**Protein arginine methyltransferase NDUFAF7, mitochondrial (NDUFAF7), Bos taurus**

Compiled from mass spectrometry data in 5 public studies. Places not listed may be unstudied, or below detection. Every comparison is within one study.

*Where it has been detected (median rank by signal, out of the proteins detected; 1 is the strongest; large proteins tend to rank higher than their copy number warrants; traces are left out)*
- kidney: rank 1300 of 5200 (1 study)
- granulosa cells: rank 1500 of 4100 (1 study)
- sperm: rank 1300 of 2500 (1 study)
- arcuate nucleus: rank 2800 of 4300 (1 study)

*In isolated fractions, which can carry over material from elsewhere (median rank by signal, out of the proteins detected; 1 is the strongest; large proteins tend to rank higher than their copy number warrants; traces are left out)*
- heart, mitochondria: rank 490 of 3500 (1 study)